## Equus caballus SRP54 – Signal recognition particle 54 kDa protein [A0A9L0R9X2]

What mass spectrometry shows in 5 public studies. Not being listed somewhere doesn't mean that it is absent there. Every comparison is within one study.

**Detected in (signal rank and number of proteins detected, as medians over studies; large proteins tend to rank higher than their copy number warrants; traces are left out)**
articular cartilage — no. 960 of 3000 (1 study)
right ventricle — no. 1600 of 4600 (1 study)
right atrium — no. 1800 of 4800 (1 study)
left ventricle — no. 1800 of 4500 (1 study)
endometrium — no. 1200 of 2000 (1 study)
myofibroblasts — no. 1600 of 3200 (1 study)
left atrium — no. 2000 of 4500 (1 study)
common digital extensor tendon — no. 2500 of 3800 (1 study)
deep digital flexor tendon — no. 2600 of 3900 (1 study)
superficial digital flexor tendon — no. 2900 of 4600 (1 study)